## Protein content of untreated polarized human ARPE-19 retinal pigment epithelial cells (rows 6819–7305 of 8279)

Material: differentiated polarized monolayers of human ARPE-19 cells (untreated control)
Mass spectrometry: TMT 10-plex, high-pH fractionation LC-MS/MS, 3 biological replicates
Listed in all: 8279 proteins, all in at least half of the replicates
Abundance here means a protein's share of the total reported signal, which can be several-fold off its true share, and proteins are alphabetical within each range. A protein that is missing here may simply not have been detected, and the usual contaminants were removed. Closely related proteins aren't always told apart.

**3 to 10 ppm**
AAGAB (Alpha- and gamma-adaptin-binding protein p34); ABHD13 (Protein ABHD13); ABHD17B (Alpha/beta hydrolase domain-containing protein 17B); ACAP3 (Arf-GAP with coiled-coil, ANK repeat and PH domain-containing protein 3); ACVR2A (Activin receptor type-2A); ADAM22 (Disintegrin and metalloproteinase domain-containing protein 22); ADCY3 (Adenylate cyclase type 3); ADGRA3 (Adhesion G protein-coupled receptor A3); AFG2B (ATPase family gene 2 protein homolog B); AKAP7 (A-kinase anchor protein 7 isoform gamma); ALAS1 (5-aminolevulinate synthase, non-specific, mitochondrial); ALG10 (Dol-P-Glc:Glc(2)Man(9)GlcNAc(2)-PP-Dol alpha-1,2-glucosyltransferase); ALKBH4 (Alpha-ketoglutarate-dependent dioxygenase alkB homolog 4); ANGEL2 (Protein angel homolog 2); ANKRD13C (Ankyrin repeat domain-containing protein 13C); ANKRD26 (Ankyrin repeat domain-containing protein 26); ANKRD27 (Ankyrin repeat domain-containing protein 27); AP1S3 (AP-1 complex subunit sigma-3).
AP4M1 (AP-4 complex subunit mu-1); AP5B1 (AP-5 complex subunit beta-1); APBB1 (Amyloid beta A4 precursor protein-binding family B member 1); ARL6 (ADP-ribosylation factor-like protein 6); ARRB2 (Beta-arrestin-2); ASAP3 (Arf-GAP with SH3 domain, ANK repeat and PH domain-containing protein 3); ASB1 (Ankyrin repeat and SOCS box protein 1); ASB6 (Ankyrin repeat and SOCS box protein 6); ASB7 (Ankyrin repeat and SOCS box protein 7); ASH1L (Histone-lysine N-methyltransferase ASH1L); ATAT1 (Alpha-tubulin N-acetyltransferase 1); ATG2A (Autophagy-related protein 2 homolog A); ATN1 (Atrophin-1); ATRIP (ATR-interacting protein); ATXN1L (Ataxin-1-like); ATXN7 (Ataxin-7); B9D1 (B9 domain-containing protein 1); BAZ2B (Bromodomain adjacent to zinc finger domain protein 2B).
BCL2L12 (Bcl-2-like protein 12); BCL6 (B-cell lymphoma 6 protein); BEGAIN (Brain-enriched guanylate kinase-associated protein); BHLHE41 (Class E basic helix-loop-helix protein 41); BPGM (Bisphosphoglycerate mutase); BRAF (Serine/threonine-protein kinase B-raf); BTBD8 (BTB/POZ domain-containing protein 8); C10orf11 (Leucine-rich repeat-containing protein C10orf11); C12orf45 (NOP protein chaperone 1); C12orf66 (UPF0536 protein C12orf66); C19orf25 (UPF0449 protein C19orf25); C1orf226 (Uncharacterized protein C1orf226); C1RL (Complement C1r subcomponent-like protein); C1S (Complement C1s subcomponent); C2orf69 (Mitochondrial protein C2orf69); C2orf72 (Uncharacterized protein C2orf72); C6orf47 (Uncharacterized protein C6orf47); CACFD1 (Calcium channel flower homolog).
CAPS (Calcyphosin); CARNS1 (Carnosine synthase 1); CC2D2A (Coiled-coil and C2 domain-containing protein 2A); CCDC85B (Coiled-coil domain-containing protein 85B); CCDC97 (Coiled-coil domain-containing protein 97); CCNDBP1 (Cyclin-D1-binding protein 1); CDC42SE2 (CDC42 small effector protein 2); CDK10 (Cyclin-dependent kinase 10); CDK5RAP1 (Mitochondrial tRNA methylthiotransferase CDK5RAP1); CENPQ (Centromere protein Q); CENPT (Centromere protein T); CEP104 (Centrosomal protein of 104 kDa); CEP128 (Centrosomal protein of 128 kDa); CEP63 (Centrosomal protein of 63 kDa); CEPT1 (Choline/ethanolaminephosphotransferase 1); CHN1 (N-chimaerin); CHRAC1 (Chromatin accessibility complex protein 1); CHTF18 (Chromosome transmission fidelity protein 18 homolog).
CIBAR1 (CBY1-interacting BAR domain-containing protein 1); CISD3 (CDGSH iron-sulfur domain-containing protein 3, mitochondrial); CLK1 (Dual specificity protein kinase CLK1); CLN8 (Protein CLN8); CLUAP1 (Clusterin-associated protein 1); CMIP (C-Maf-inducing protein); CNOT6L (CCR4-NOT transcription complex subunit 6-like); CNST (Consortin); CNTLN (Centlein); COL1A1 (Collagen alpha-1(I) chain); COMMD3 (COMM domain-containing protein 3); COP1 (E3 ubiquitin-protein ligase COP1); COPRS (Coordinator of PRMT5 and differentiation stimulator); COX11 (Cytochrome c oxidase assembly protein COX11, mitochondrial); COX6A1 (Cytochrome c oxidase subunit 6A1, mitochondrial); CRADD (Death domain-containing protein CRADD); CREB3L2 (Cyclic AMP-responsive element-binding protein 3-like protein 2); CREG1 (Protein CREG1).
CRLF3 (Cytokine receptor-like factor 3); CRY1 (Cryptochrome-1); CSGALNACT2 (Chondroitin sulfate N-acetylgalactosaminyltransferase 2); CTAGE1 (cTAGE family member 2); CYB5D2 (Neuferricin); CYB5R4 (Cytochrome b5 reductase 4); CYP27A1 (Sterol 26-hydroxylase, mitochondrial); CYTH2 (Cytohesin-2); DAAM2 (Disheveled-associated activator of morphogenesis 2); DAB1 (Disabled homolog 1); DARS (Aspartate--tRNA ligase, cytoplasmic); DDX19B (ATP-dependent RNA helicase DDX19B); DDX43 (Probable ATP-dependent RNA helicase DDX43); DDX60 (Probable ATP-dependent RNA helicase DDX60); DENND1B (DENN domain-containing protein 1B); DENND2D (DENN domain-containing protein 2D); DEPDC7 (DEP domain-containing protein 7); DHRS11 (Dehydrogenase/reductase SDR family member 11).
DIS3L (DIS3-like exonuclease 1); DKK1 (Dickkopf-related protein 1); DMAC2 (Distal membrane-arm assembly complex protein 2); DNAL1 (Dynein axonemal light chain 1); DNMT3A (DNA (cytosine-5)-methyltransferase 3A); DOHH (Deoxyhypusine hydroxylase); DOPEY1 (Protein dopey-1); DPF3 (Zinc finger protein DPF3); DPY19L3 (Protein C-mannosyl-transferase DPY19L3); DTL (Denticleless protein homolog); DTWD2 (tRNA-uridine aminocarboxypropyltransferase 2); DUSP14 (Dual specificity protein phosphatase 14); DYNLT2B (Dynein light chain Tctex-type protein 2B); EAF1 (ELL-associated factor 1); ECD (Protein ecdysoneless homolog); EEIG2 (EEIG family member 2); EFNB1 (Ephrin-B1); EIF4EBP1 (Eukaryotic translation initiation factor 4E-binding protein 1).
ELOVL4 (Very long chain fatty acid elongase 4); ENO3 (Beta-enolase); EPB41L4A (Band 4.1-like protein 4A); EPHB1 (Ephrin type-B receptor 1); ETNK1 (Ethanolamine kinase 1); EXTL2 (Exostosin-like 2); FAM110C (Protein FAM110C); FAM185A (Protein FAM185A); FAM219B (Protein FAM219B); FAM3A (Family with sequence similarity 3, member A, isoform CRA_c); FAM46A (Family with sequence similarity 46, member A, isoform CRA_a); FAM76A (Protein FAM76A); FAM83B (Protein FAM83B); FAM89B (Leucine repeat adapter protein 25); FBH1 (F-box DNA helicase 1); FBXL17 (F-box/LRR-repeat protein 17); FBXO17 (F-box only protein 17); FBXO42 (F-box only protein 42).
FBXO45 (F-box/SPRY domain-containing protein 1); FBXW5 (F-box/WD repeat-containing protein 5); FBXW8 (F-box/WD repeat-containing protein 8); FBXW9 (F-box/WD repeat-containing protein 9); FCHSD2 (FCH and double SH3 domains protein 2); FGFRL1 (Fibroblast growth factor receptor-like 1); FLRT3 (Leucine-rich repeat transmembrane protein FLRT3); FLYWCH1 (FLYWCH-type zinc finger-containing protein 1); FNIP1 (Folliculin-interacting protein 1); FOSB (Protein FosB); GABPB2 (GA-binding protein subunit beta-2); GALNT13 (Polypeptide N-acetylgalactosaminyltransferase 13); GALNT16 (Polypeptide N-acetylgalactosaminyltransferase 16); GATAD1 (GATA zinc finger domain-containing protein 1); GKAP1 (G kinase-anchoring protein 1); GMCL1 (Germ cell-less protein-like 1); GOLT1B (Vesicle transport protein GOT1B); GPATCH11 (G patch domain-containing protein 11).
GPBP1 (GC-rich promoter binding protein 1, isoform CRA_c); GPRC5C (G-protein-coupled receptor family C group 5 member C); GRB7 (Growth factor receptor-bound protein 7); GSTCD (Glutathione S-transferase C-terminal domain-containing protein); GTF2A1 (Transcription initiation factor IIA subunit 1); GTPBP3 (5-taurinomethyluridine-[tRNA] synthase subunit GTPB3, mitochondrial); GXYLT1 (Glucoside xylosyltransferase 1); GZF1 (GDNF-inducible zinc finger protein 1); H7C0S8 (Argininosuccinate lyase); HACD1 (Very-long-chain (3R)-3-hydroxyacyl-CoA dehydratase 1); HAUS2 (HAUS augmin-like complex subunit 2); HDAC10 (Polyamine deacetylase HDAC10); HDAC8 (Histone deacetylase 8); HECA (Headcase protein homolog); HERPUD2 (Homocysteine-responsive endoplasmic reticulum-resident ubiquitin-like domain member 2 protein); HEXIM2 (Protein HEXIM2); HIVEP2 (Transcription factor HIVEP2); HOGA1 (4-hydroxy-2-oxoglutarate aldolase, mitochondrial).
ID1 (DNA-binding protein inhibitor ID-1); IFNAR1 (Interferon alpha/beta receptor 1); IFRD2 (Interferon-related developmental regulator 2); IFT43 (Intraflagellar transport protein 43 homolog); IFT80 (Intraflagellar transport protein 80 homolog); IMPA2 (Inositol monophosphatase 2); IMUP (Immortalization up-regulated protein); INCENP (Inner centromere protein); ING3 (Inhibitor of growth protein 3); ING5 (Inhibitor of growth protein 5); INO80B-WBP1 (HCG2039827, isoform CRA_e); INO80C (INO80 complex subunit C); INSYN2B (Protein INSYN2B); INTS15 (Integrator complex subunit 15); IREB2 (Iron-responsive element-binding protein 2); ISCA2 (Iron-sulfur cluster assembly 2 homolog, mitochondrial); ITGB1BP1 (Integrin beta-1-binding protein 1); ITPKC (Inositol-trisphosphate 3-kinase C).
JADE2 (PHD finger protein 15, isoform CRA_d); KALRN (Kalirin); KAT5 (Histone acetyltransferase KAT5); KAT6A (Histone acetyltransferase KAT6A); KATNA1 (Katanin p60 ATPase-containing subunit A1); KATNIP (Katanin-interacting protein); KBTBD6 (Kelch repeat and BTB domain-containing protein 6); KCTD1 (BTB/POZ domain-containing protein KCTD1); KCTD14 (BTB/POZ domain-containing protein KCTD14); KCTD7 (BTB/POZ domain-containing protein KCTD7); KDELR3 (ER lumen protein-retaining receptor 3); KIAA0513 (Uncharacterized protein KIAA0513); KIAA0930 (Uncharacterized protein KIAA0930); KIAA1549 (UPF0606 protein KIAA1549); KLF16 (Krueppel-like factor 16); KLHL26 (Kelch-like protein 26); KMT2B (Histone-lysine N-methyltransferase 2B); LARP1B (La-related protein 1B).
LCOR (Ligand-dependent corepressor); LCP1 (Plastin-2); LDHAL6A (L-lactate dehydrogenase A-like 6A); LENG1 (Leukocyte receptor cluster member 1); LETMD1 (LETM1 domain-containing protein 1); LIMS2 (LIM and senescent cell antigen-like-containing domain protein 2); LMBR1 (Limb region 1 protein homolog); LPCAT4 (Lysophospholipid acyltransferase LPCAT4); LPIN3 (Phosphatidate phosphatase LPIN3); LRIG1 (Leucine-rich repeats and immunoglobulin-like domains protein 1); LRP6 (Low-density lipoprotein receptor-related protein 6); MAD2L2 (Mitotic spindle assembly checkpoint protein MAD2B); MAP2K5 (Dual specificity mitogen-activated protein kinase kinase 5); MAP4K2 (Mitogen-activated protein kinase kinase kinase kinase 2); MAPK8 (Mitogen-activated protein kinase 8); MAPKAPK5 (MAP kinase-activated protein kinase 5); MARCHF6 (E3 ubiquitin-protein ligase MARCHF6); MARS2 (Methionine--tRNA ligase, mitochondrial).
MED18 (Mediator of RNA polymerase II transcription subunit 18); MED26 (Mediator of RNA polymerase II transcription subunit 26); MED7 (Mediator of RNA polymerase II transcription subunit 7); MFAP3L (Microfibrillar-associated protein 3-like); MFSD1 (Lysosomal dipeptide transporter MFSD1); MGA (MAX gene-associated protein); MIEF1 (Mitochondrial dynamics protein MID51); MLKL (Mixed lineage kinase domain-like protein); MLXIP (MLX-interacting protein); MNT (Max-binding protein MNT); MPC1 (Mitochondrial pyruvate carrier 1); MRPL40 (Large ribosomal subunit protein mL40); MRPL54 (Large ribosomal subunit protein mL54); MT-CO1 (Cytochrome c oxidase subunit 1); MT-ND1 (NADH-ubiquinone oxidoreductase chain 1); MTERF3 (Transcription termination factor 3, mitochondrial); MTFP1 (Mitochondrial fission process protein 1); N4BP2L2 (NEDD4-binding protein 2-like 2).
NAB1 (NGFI-A-binding protein 1); NABP2 (SOSS complex subunit B1); NCAPD3 (Condensin-2 complex subunit D3); NCOA1 (Nuclear receptor coactivator 1); NCOA2 (Nuclear receptor coactivator 2); NCOA4 (Nuclear receptor coactivator 4); NEIL2 (Endonuclease 8-like 2); NFATC4 (Nuclear factor of activated T-cells, cytoplasmic 4); NHSL1 (NHS-like protein 1); NIBAN1 (Protein Niban 1); NOA1 (Nitric oxide-associated protein 1); NOCT (Nocturnin); NOTCH1 (Neurogenic locus notch homolog protein 1); NPHP4 (Nephrocystin-4); NPRL2 (GATOR1 complex protein NPRL2); NR2C1 (Nuclear receptor subfamily 2 group C member 1); NSUN6 (tRNA (cytosine(72)-C(5))-methyltransferase NSUN6); NT5C3B (7-methylguanosine phosphate-specific 5'-nucleotidase).
NTN4 (Netrin-4); NUDT15 (Nucleotide triphosphate diphosphatase NUDT15); NUDT16 (U8 snoRNA-decapping enzyme); OGFOD2 (2-oxoglutarate and iron-dependent oxygenase domain-containing protein 2); OSBPL6 (Oxysterol-binding protein-related protein 6); OSCP1 (Protein OSCP1); PALM2-AKAP2 (Protein PALM2-AKAP2); PAPOLG (Poly(A) polymerase gamma); PARP16 (Protein mono-ADP-ribosyltransferase PARP16); PARP2 (Poly [ADP-ribose] polymerase 2); PBLD (Phenazine biosynthesis-like domain-containing protein); PCDHGA12 (Protocadherin gamma-A12); PCGF2 (Polycomb group RING finger protein 2); PDF (Peptide deformylase, mitochondrial); PEX10 (Peroxisome biogenesis factor 10); PGPEP1 (Pyroglutamyl-peptidase 1); PHF12 (PHD finger protein 12); PHLDA2 (Pleckstrin homology-like domain family A member 2).
PIAS1 (E3 SUMO-protein ligase PIAS1); PIAS4 (E3 SUMO-protein ligase PIAS4); PICK1 (PRKCA-binding protein); PIGA (Phosphatidylinositol N-acetylglucosaminyltransferase subunit A); PIGX (Phosphatidylinositol-glycan biosynthesis class X protein); PIK3IP1 (Phosphoinositide-3-kinase-interacting protein 1); PIR (Pirin); PLA2R1 (Secretory phospholipase A2 receptor); PLEKHG2 (Pleckstrin homology domain-containing family G member 2); PLEKHJ1 (Pleckstrin homology domain-containing family J member 1); PLEKHO1 (Pleckstrin homology domain-containing family O member 1); POLG2 (DNA polymerase subunit gamma-2); POLR3F (DNA-directed RNA polymerase III subunit RPC6); POM121 (Nuclear envelope pore membrane protein POM 121); POMGNT2 (Protein O-linked-mannose beta-1,4-N-acetylglucosaminyltransferase 2); POMP (Proteasome maturation protein); POMT2 (Protein O-mannosyl-transferase 2); POP5 (Ribonuclease P/MRP protein subunit POP5).
PORCN (Protein-serine O-palmitoleoyltransferase porcupine); PPM1H (Protein phosphatase 1H); PPP1R11 (E3 ubiquitin-protein ligase PPP1R11); PPP1R3D (Protein phosphatase 1 regulatory subunit 3D); PPP2R4 (Serine/threonine-protein phosphatase 2A activator); PRKAR1B (cAMP-dependent protein kinase type I-beta regulatory subunit); PRMT6 (Protein arginine N-methyltransferase 6); PRMT7 (Protein arginine N-methyltransferase 7); PROSER1 (Proline and serine-rich protein 1); PRR14L (Protein PRR14L); PRXL2C (Peroxiredoxin-like 2C); PSMB9 (Proteasome subunit beta type-9); PTBP2 (Polypyrimidine tract-binding protein 2); PTRH1 (Peptidyl-tRNA hydrolase); PTX3 (Pentraxin-related protein PTX3); PUS10 (tRNA pseudouridine synthase Pus10); PWWP3A (PWWP domain-containing DNA repair factor 3A); PXMP4 (Peroxisomal membrane protein 4).
PXYLP1 (2-phosphoxylose phosphatase 1); R3HCC1L (Coiled-coil domain-containing protein R3HCC1L); R3HDM1 (R3H domain-containing protein 1); R3HDM4 (R3H domain-containing protein 4); RAB11FIP2 (Rab11 family-interacting protein 2); RAB27B (Ras-related protein Rab-27B); RAB38 (Ras-related protein Rab-38); RAC3 (Ras-related C3 botulinum toxin substrate 3); RAD9A (Cell cycle checkpoint control protein RAD9A); RAP2C (Ras-related protein Rap-2c); RASSF2 (Ras association domain-containing protein 2); RCBTB1 (RCC1 and BTB domain-containing protein 1); RCBTB2 (RCC1 and BTB domain-containing protein 2); RCCD1 (RCC1 domain-containing protein 1); REEP2 (Receptor expression-enhancing protein 2); RFXAP (Regulatory factor X-associated protein); RHBDD2 (Rhomboid domain-containing protein 2); RIN3 (Ras and Rab interactor 3).
RNASEL (2-5A-dependent ribonuclease); RNF11 (RING finger protein 11); RNF139 (E3 ubiquitin-protein ligase RNF139); RNF220 (E3 ubiquitin-protein ligase RNF220); RNF7 (RING-box protein 2); RPAP1 (RNA polymerase II-associated protein 1); RPIA (Ribose-5-phosphate isomerase); RPUSD3 (Mitochondrial mRNA pseudouridine synthase RPUSD3); RSL24D1 (Probable ribosome biogenesis protein RLP24); RYK (Tyrosine-protein kinase RYK); SALL2 (Sal-like protein 2); SBNO2 (Protein strawberry notch homolog 2); SCARA3 (Scavenger receptor class A member 3); SDHAF4 (Succinate dehydrogenase assembly factor 4, mitochondrial); SECISBP2 (Selenocysteine insertion sequence-binding protein 2); SELENOH (Selenoprotein H); SELT (Selenoprotein T); SERINC3 (Serine incorporator 3).
SERPINB2 (Plasminogen activator inhibitor 2); SETD5 (SET domain-containing protein 5); SETD9 (SET domain-containing protein 9); SFXN4 (Sideroflexin-4); SH2D5 (SH2 domain-containing protein 5); SH3BGRL2 (SH3 domain-binding glutamic acid-rich-like protein 2); SH3BP5 (SH3 domain-binding protein 5); SH3RF2 (E3 ubiquitin-protein ligase SH3RF2); SHISA4 (Protein shisa-4); SIK3 (Serine/threonine-protein kinase SIK3); SIPA1 (Signal-induced proliferation-associated protein 1); SKA3 (Spindle and kinetochore-associated protein 3); SLC19A1 (Folate transporter 1); SLC22A3 (Solute carrier family 22 member 3); SLC22A5 (Organic cation/carnitine transporter 2); SLC25A17 (Peroxisomal membrane protein PMP34); SLC25A30 (Kidney mitochondrial carrier protein 1); SLC26A11 (Sodium-independent sulfate anion transporter).
SLC35F6 (Solute carrier family 35 member F6); SLC49A4 (Solute carrier family 49 member 4); SLC5A6 (Sodium-dependent multivitamin transporter); SLC66A2 (Solute carrier family 66 member 2); SLC7A11 (Cystine/glutamate transporter); SLC7A6OS (Probable RNA polymerase II nuclear localization protein SLC7A6OS); SMIM26 (Small integral membrane protein 26); SMIM7 (Small integral membrane protein 7); SMPD2 (Sphingomyelin phosphodiesterase 2); SMUG1 (Single-strand selective monofunctional uracil DNA glycosylase); SNX21 (Sorting nexin-21); SOS2 (Son of sevenless homolog 2); SPICE1 (Spindle and centriole-associated protein 1); SPNS2 (Sphingosine-1-phosphate transporter SPNS2); SPTLC3 (Serine palmitoyltransferase 3); SSBP4 (Single-stranded DNA-binding protein 4); SSX2IP (Afadin- and alpha-actinin-binding protein); ST6GAL1 (Beta-galactoside alpha-2,6-sialyltransferase 1).
STAMBPL1 (AMSH-like protease); STC2 (Stanniocalcin-2); STK11 (Serine/threonine-protein kinase STK11); STK16 (Serine/threonine-protein kinase 16); STXBP4 (Syntaxin-binding protein 4); SUFU (Suppressor of fused homolog); SULT1A1 (Sulfotransferase 1A1); SUPT4H1 (Transcription elongation factor SPT4); SUPT7L (STAGA complex 65 subunit gamma); SYNGR3 (Synaptogyrin-3); SYT1 (Synaptotagmin-1); SYTL2 (Synaptotagmin-like protein 2); SZT2 (KICSTOR complex protein SZT2); TAF12 (Transcription initiation factor TFIID subunit 12); TARBP1 (tRNA (guanosine(18)-2'-O)-methyltransferase TARBP1); TARS3 (Threonine--tRNA ligase 2, cytoplasmic); TATDN3 (Deoxyribonuclease TATDN3); TBC1D22B (TBC1 domain family member 22B).
TBC1D9 (TBC1 domain family member 9); TCF3 (Transcription factor E2-alpha); TCHP (Trichoplein keratin filament-binding protein); TDP2 (Tyrosyl-DNA phosphodiesterase 2); TEAD3 (Transcriptional enhancer factor TEF-5); TENT2 (Poly(A) RNA polymerase GLD2); TFDP1 (Transcription factor Dp-1); TFE3 (Transcription factor E3); TGS1 (Trimethylguanosine synthase); TIMM17A (Mitochondrial import inner membrane translocase subunit Tim17-A); TIMM29 (Mitochondrial import inner membrane translocase subunit Tim29); TLR3 (Toll-like receptor 3); TMEM127 (Transmembrane protein 127); TMEM128 (Transmembrane protein 128); TMEM175 (Endosomal/lysosomal proton channel TMEM175); TMEM39A (Transmembrane protein 39A); TMEM41A (Transmembrane protein 41A); TMEM41B (Transmembrane protein 41B).
TNFRSF11B (Tumor necrosis factor receptor superfamily member 11B); TNS2 (Tensin-2); TOP1MT (DNA topoisomerase I, mitochondrial); TOPORS (E3 ubiquitin-protein ligase Topors); TP53 (Cellular tumor antigen p53); TPGS2 (Tubulin polyglutamylase complex subunit 2); TRAK1 (Trafficking kinesin-binding protein 1); TRIM65 (E3 ubiquitin-protein ligase TRIM65); TRIT1 (tRNA dimethylallyltransferase); TRMT10A (tRNA methyltransferase 10 homolog A); TSEN15 (tRNA-splicing endonuclease subunit Sen15); TSPAN15 (Tetraspanin-15); TTI2 (TELO2-interacting protein 2); TTPAL (Alpha-tocopherol transfer protein-like); TUT1 (Speckle targeted PIP5K1A-regulated poly(A) polymerase); UBE2E1 (Ubiquitin-conjugating enzyme E2 E1); UBE2T (Ubiquitin-conjugating enzyme E2 T); UBXN2A (UBX domain-containing protein 2A).
UBXN2B (UBX domain-containing protein 2B); UQCC3 (Ubiquinol-cytochrome-c reductase complex assembly factor 3); USP38 (Ubiquitin carboxyl-terminal hydrolase 38); VAMP4 (Vesicle-associated membrane protein 4); VPS41 (Vacuolar protein sorting-associated protein 41 homolog); WASHC2C (WASH complex subunit 2C); WDR54 (WD repeat-containing protein 54); WRAP53 (Telomerase Cajal body protein 1); WWP1 (NEDD4-like E3 ubiquitin-protein ligase WWP1); XPA (DNA repair protein complementing XP-A cells); ZBTB17 (Zinc finger and BTB domain-containing protein 17); ZBTB2 (Zinc finger and BTB domain-containing protein 2); ZBTB40 (Zinc finger and BTB domain-containing protein 40); ZC3H6 (Zinc finger CCCH domain-containing protein 6); ZCCHC7 (Zinc finger CCHC domain-containing protein 7); ZFP64 (Zinc finger protein 64); ZFYVE19 (Abscission/NoCut checkpoint regulator); ZFYVE27 (Protrudin).
ZMAT3 (Zinc finger matrin-type protein 3); ZNF112 (Zinc finger protein 112); ZNF358 (Zinc finger protein 358); ZNF385A (Zinc finger protein 385A); ZNF397 (Zinc finger protein 397); ZNF503 (Zinc finger protein 503); ZNF526 (Zinc finger protein 526); ZNF574 (Zinc finger protein 574); ZNF593 (Zinc finger protein 593); ZNF615 (Zinc finger protein 615); ZNF616 (Zinc finger protein 616); ZNF646 (Zinc finger protein 646); ZNF655 (Zinc finger protein 655); ZNF664 (Zinc finger protein 664); ZNF7 (Zinc finger protein 7); ZNF740 (Zinc finger protein 740); ZNRD2 (Protein ZNRD2); ZRSR2 (U2 small nuclear ribonucleoprotein auxiliary factor 35 kDa subunit-related protein 2).
ZSWIM9 (Uncharacterized protein ZSWIM9).